# Small molecules identified in mouse pancreatic islets with and without arsenic exposure

Pancreatic islets from mice, some exposed to inorganic arsenic and some not, were extracted and analysed by liquid chromatography with tandem mass spectrometry. Compounds were named by matching fragment spectra to reference libraries. Inorganic arsenic is a toxic metalloid found in drinking water and food, and exposure is linked to type 2 diabetes, possibly through impaired insulin secretion by the islets.

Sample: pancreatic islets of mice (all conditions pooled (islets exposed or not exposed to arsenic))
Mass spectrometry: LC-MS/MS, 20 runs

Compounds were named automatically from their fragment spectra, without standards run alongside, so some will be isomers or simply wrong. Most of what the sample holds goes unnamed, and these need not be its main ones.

{"compound": "AMP", "runs identified in": "20/20"}
{"compound": "Asp-Phe", "runs identified in": "20/20"}
{"compound": "Dihydrobiopterin", "runs identified in": "20/20"}
{"compound": "Phosphocholine", "runs identified in": "20/20"}
{"compound": "Tyrosine", "runs identified in": "20/20"}
{"compound": "Arginine", "runs identified in": "19/20"}
{"compound": "Glutamine", "runs identified in": "19/20"}
{"compound": "Glycerophosphocholine", "runs identified in": "19/20"}
{"compound": "Aspartic acid", "runs identified in": "18/20"}
{"compound": "Glutamic acid", "runs identified in": "15/20"}
{"compound": "N-Acetylneuraminic acid", "runs identified in": "15/20"}
{"compound": "Val-Glu", "runs identified in": "15/20"}
{"compound": "Asparaginyl-phenylalanine", "runs identified in": "14/20"}
{"compound": "Glycyl-phenylalanine", "runs identified in": "10/20"}
{"compound": "Uracil", "runs identified in": "9/20"}
{"compound": "N6,N6,N6-Trimethyllysine", "runs identified in": "7/20"}
{"compound": "CDP-choline", "runs identified in": "5/20"}
{"compound": "GABA", "runs identified in": "3/20"}
{"compound": "CAR 2:0", "runs identified in": "2/20"}
{"compound": "S-Adenosylmethionine", "runs identified in": "2/20"}

Several intermediates of choline metabolism were identified, including phosphocholine, glycerophosphocholine and CDP-choline, which are steps in the synthesis and turnover of phosphatidylcholine. The list also includes AMP, common amino acids such as glutamine, glutamate, aspartate and arginine, and a few dipeptides. Names assigned by spectral library matching can confuse isomers, so dipeptide identities in particular are tentative.